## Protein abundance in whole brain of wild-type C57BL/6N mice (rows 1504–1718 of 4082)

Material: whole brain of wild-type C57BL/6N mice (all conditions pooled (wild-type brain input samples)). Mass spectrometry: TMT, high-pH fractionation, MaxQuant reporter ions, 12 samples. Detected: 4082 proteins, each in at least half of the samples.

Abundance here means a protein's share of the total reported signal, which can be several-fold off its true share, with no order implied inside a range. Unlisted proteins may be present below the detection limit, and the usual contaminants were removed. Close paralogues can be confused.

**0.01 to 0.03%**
- Abcg2 [Q7TMS5]
- Abhd6 [Q8R2Y0]
- Adpgk [Q8VDL4]
- Akr1e2 [Q9DCT1]
- Aldh1b1 [Q9CZS1]
- Aldh3b1/Aldh3b3 [Q80VQ0]
- Ampd2 [Q9DBT5]
- Anxa4 [P97429]
- Ap1m1 [P35585]
- Arcn1 [Q5XJY5]
- Arfgap1 [Q9EPJ9]
- Arhgef12 [Q8R4H2]
- Arl1 [P61211]
- Atp5f1e [P56382]
- Atp5me [Q06185]
- Atxn2l [Q7TQH0]
- Banf1 [O54962]
- Capza1 [P47753]
- Cbl [P22682]
- Cbx5 [Q61686]
- Ccz1 [Q8C1Y8]
- Cdc42 [P60766]
- Chd4 [Q6PDQ2]
- Chp1 [P61022]
- Chtop [Q9CY57]
- Ciapin1 [Q8WTY4]
- Clip2 [Q9Z0H8]
- Cnbp [P53996]
- Coq9 [Q8K1Z0]
- Cpne3 [Q8BT60]
- Cpsf6 [Q6NVF9]
- Creld1 [Q91XD7]
- Crocc [Q8CJ40]
- Cspg5 [Q71M36]
- Ddx6 [P54823]
- Dhrs7 [Q9CXR1]
- Dlg3 [P70175]
- Dnaja1 [P63037]
- Dnaja4 [Q9JMC3]
- Dnajb1 [Q9QYJ3]
- Dnal1 [Q05A62]
- Dpp6 [Q9Z218]
- Drg2 [Q9QXB9]
- Dtna [Q9D2N4]
- Eftud2 [O08810]
- Eif3d [O70194]
- Eif5 [P59325]
- Elmo2 [Q8BHL5]
- Elp1 [Q7TT37]
- Epn2 [Q8CHU3]
- Eppk1 [Q8R0W0]
- Eps15 [P42567]
- Etf1 [Q8BWY3]
- Exoc5 [Q3TPX4]
- Fam177a1 [Q8BR63]
- Fgf1 [P61148]
- Ftl1 [P29391]
- Gaa [P70699]
- Gabarapl1/Gabarap [Q8R3R8]
- Gcsh [Q91WK5]
- Git1 [Q68FF6]
- Glb1 [P23780]
- Gmps [Q3THK7]
- Grb2 [Q60631]
- Gyg1 [Q9R062]
- H1-2 [P15864]
- Hapln1 [Q9QUP5]
- Hdgfl2 [Q3UMU9]
- Hint2 [Q9D0S9]
- Hip1r [Q9JKY5]
- Hist1h2af/H2aj/H2ac15/… [Q8CGP5]
- Hnrnph2 [P70333]
- Hpx [Q91X72]
- Hspa1a/Hspa1b [Q61696]
- Hspb8 [Q9JK92]
- Ift22 [Q9DAI2]
- Igbp1 [Q61249]
- Igsf8 [Q8R366]
- Ikbip [Q9DBZ1]
- Impdh2 [P24547]
- Ipo9 [Q91YE6]
- Itgb5 [O70309]
- Itpka [Q8R071]
- Kcnj10 [Q9JM63]
- Khdrbs3 [Q9R226]
- Kif5c [P28738]
- Kifbp [Q6ZPU9]
- Lactb2 [Q99KR3]
- Lgalsl [Q8VED9]
- Lnpk [Q7TQ95]
- Lypla2 [Q9WTL7]
- Lzic [Q8K3C3]
- Lztfl1 [Q9JHQ5]
- Macrod1 [Q922B1]
- Macroh2a2 [Q8CCK0]
- Mbnl1 [Q9JKP5]
- Mccc1 [Q99MR8]
- Mgll [O35678]
- Mlec [Q6ZQI3]
- Mrpl38 [Q8K2M0]
- Mrps15 [Q9DC71]
- Mrrf [Q9D6S7]
- Msi1 [Q61474]
- Mtx2 [O88441]
- Mydgf [Q9CPT4]
- Naglu [O88325]
- Ncs1 [Q8BNY6]
- Ndrg4 [Q8BTG7]
- Ndufa13 [Q9ERS2]
- Nedd8 [P29595]
- Nek9 [Q8K1R7]
- Nisch [Q80TM9]
- Nmt1 [O70310]
- Nmt2 [O70311]
- Nomo1 [Q6GQT9]
- Nqo2 [Q9JI75]
- Nudt9 [Q8BVU5]
- Numa1 [E9Q7G0]
- Numbl [O08919]
- Nup107 [Q8BH74]
- Oplah [Q8K010]
- Pbxip1 [Q3TVI8]
- Pcbp2 [Q61990]
- Pdcd10 [Q8VE70]
- Pdlim2 [Q8R1G6]
- Pds5b [Q4VA53]
- Pex14 [Q9R0A0]
- Pex5l [Q8C437]
- Pfdn6 [Q03958]
- Phf24 [Q80TL4]
- Phkb [Q7TSH2]
- Phyhd1 [Q9DB26]
- Pip4k2a [O70172]
- Plbd2 [Q3TCN2]
- Plekha7 [Q3UIL6]
- Plxnb1 [Q8CJH3]
- Ppa2 [Q91VM9]
- Ppm1a [P49443]
- Ppp1r12c [Q3UMT1]
- Ppp6r3 [Q922D4]
- Prkar1a [Q9DBC7]
- Prmt5 [Q8CIG8]
- Prps1 [Q9D7G0]
- Psmc2 [P46471]
- Psmd6 [Q99JI4]
- Psmd9 [Q9CR00]
- Q8C3W1 (Uncharacterized protein C1orf198 homolog)
- Rab12 [P35283]
- Rab35 [Q6PHN9]
- Rab3gap2 [Q8BMG7]
- Rab5c [P35278]
- Rabep1 [O35551]
- Rabggta [Q9JHK4]
- Rbbp4 [Q60972]
- Rbbp9 [O88851]
- Rbm25 [B2RY56]
- Rbm39 [Q8VH51]
- Relch [Q148V7]
- Rexo2 [Q9D8S4]
- Rida [P52760]
- Rigi [Q6Q899]
- Rnmt [Q9D0L8]
- Rp2 [Q9EPK2]
- Rpl19 [P84099]
- Rpl31 [P62900]
- Rps16 [P14131]
- Rps17 [P63276]
- Rps6ka1 [P18653]
- Safb [D3YXK2]
- Sar1a [P36536]
- Sec22b [O08547]
- Sf3b3 [Q921M3]
- Sgtb [Q8VD33]
- Slc12a2 [P55012]
- Slc25a23 [Q6GQS1]
- Slc2a1 [P17809]
- Smarcc2 [Q6PDG5]
- Sncg [Q9Z0F7]
- Snph [Q80U23]
- Snrnp70 [Q62376]
- Snrpb/Snrpn [P27048]
- Snx4 [Q91YJ2]
- Sord [Q64442]
- Sptb [P15508]
- Sqor [Q9R112]
- Srp68 [Q8BMA6]
- Stam [P70297]
- Stim1 [P70302]
- Stoml2 [Q99JB2]
- Sugt1 [Q9CX34]
- Synj2bp [Q9D6K5]
- Sypl1 [O09117]
- Tbcb [Q9D1E6]
- Tesc [Q9JKL5]
- Thumpd1 [Q99J36]
- Timm9 [Q9WV98]
- Tmem11 [Q8BK08]
- Tmem43 [Q9DBS1]
- Tnks1bp1 [P58871]
- Tnpo1 [Q8BFY9]
- Tollip [Q9QZ06]
- Top2b [Q64511]
- Tpd52 [Q62393]
- Ttll12 [Q3UDE2]
- Tusc3 [Q8BTV1]
- Txndc5 [Q91W90]
- Ubtd1/Ubtd2 [Q91WB7]
- Uchl3/Uchl4 [Q9JKB1]
- Uqcrq [Q9CQ69]
- Usp8 [Q80U87]
- Vat1l [Q80TB8]
- Vps28 [Q9D1C8]
- Vps4a [Q8VEJ9]
- Washc5 [Q8C2E7]
- Wdr7 [Q920I9]